Rattus norvegicus Anoctamin (Ano10)

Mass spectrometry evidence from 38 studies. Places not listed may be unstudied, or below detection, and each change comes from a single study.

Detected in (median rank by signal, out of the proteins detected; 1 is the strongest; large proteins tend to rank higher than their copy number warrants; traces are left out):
* biotube graft  no. 500 of 1600 (1 study)
* prostate  no. 1400 of 3900 (1 study)
* spinal cord  no. 1900 of 6700 (2 studies, 970 to 2800)
* right atrium  no. 1800 of 5700 (1 study)
* INS-1E cells  no. 2400 of 10000 (1 study)
* left atrium  no. 1900 of 5600 (1 study)
* neurointermediate lobe of pituitary  no. 2200 of 7400 (2 studies, 1800 to 2700)
* R28 cells  no. 1800 of 4200 (1 study)
* bone marrow mesenchymal stromal cells  no. 2400 of 7300 (1 study)
* NR8383 cells  no. 2300 of 6000 (1 study)
* lung  no. 2600 of 7600 (2 studies, 2000 to 3200)
* left ventricle  no. 2300 of 5400 (1 study)
* liver  no. 2000 of 3700 (5 studies, 1600 to 2400)
* trigeminal ganglion  no. 2300 of 4800 (1 study)
* heart left ventricle  no. 1900 of 3300 (2 studies, 1600 to 2300)
* hippocampus  no. 2800 of 6800 (4 studies, 2100 to 3600)
* PC12 cells  no. 2000 of 3600 (1 study)
* skeletal muscle  no. 2000 of 3400 (1 study)
* heart  no. 2600 of 5500 (4 studies, 2100 to 3200)
* glomerulus  no. 2700 of 6200 (1 study)
* kidney  no. 3200 of 7600 (2 studies, 2200 to 4200)
* atrial cardiomyocytes  no. 2500 of 4400 (1 study)
* right ventricle  no. 2900 of 5300 (1 study)
* cerebellar white matter  no. 2800 of 4900 (1 study)
* kidney tubules  no. 3100 of 5900 (1 study)
* nucleus accumbens  no. 2800 of 4600 (1 study)
* cultured neuronal cells  no. 3300 of 6300 (1 study)
* cardiomyocytes  no. 3400 of 5500 (1 study)
* testis  no. 3500 of 5600 (1 study)
* frontal cortex  no. 4300 of 6700 (1 study)

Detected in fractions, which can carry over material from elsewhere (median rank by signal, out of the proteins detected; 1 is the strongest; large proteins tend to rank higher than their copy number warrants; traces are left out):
* L6 myoblasts, membranes  no. 640 of 6200 (1 study)
* INS-1E cells, membranes  no. 990 of 9300 (1 study)

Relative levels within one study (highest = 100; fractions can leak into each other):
* right atrium 100, left atrium 83, left ventricle 53, right ventricle 32
* skeletal muscle 100, lung 51, testis 47, kidney 25
* fractions of INS-1E cells: membranes 100, whole 32, nucleus 17

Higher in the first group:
* spinal cord of adult Sprague-Dawley rats; cryoapplication spinal cord injury site vs intact (15 h): 1.6× (n=2)

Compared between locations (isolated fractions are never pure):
* Rattus norvegicus INS-1E cells; membrane fraction vs total lysate: 2.5× higher (n=3)
* Rattus norvegicus INS-1E cells; nucleus vs total lysate: 2× lower (n=3)
* heart tissue of rats; right atrium vs right ventricle: 2.9× higher (n=3)
* Rattus norvegicus; leg muscle vs kidney: 4.3× higher (n=4)

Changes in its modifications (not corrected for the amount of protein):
* S646 phosphorylation (D3ZF54): differentiated rat L6 myotubes; thapsigargin vs untreated: 4.5× higher (n=4)
* S651 phosphorylation (D3ZF54): differentiated rat L6 myotubes; thapsigargin vs untreated: 4.1× higher (n=4)